Title: Cr1l Complement component receptor 1-like protein, Mesocricetus auratus

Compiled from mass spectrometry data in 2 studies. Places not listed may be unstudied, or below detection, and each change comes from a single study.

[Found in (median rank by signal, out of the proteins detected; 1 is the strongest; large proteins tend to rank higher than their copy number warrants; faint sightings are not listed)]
BHK-21 cells [#1200 of 7000 (1 study)]
inferior colliculus [#2100 of 5000 (1 study)]

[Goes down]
hamster BHK-21 fibroblast cells | 4 °C cold exposure vs 37 °C | 1.4-fold (n=4)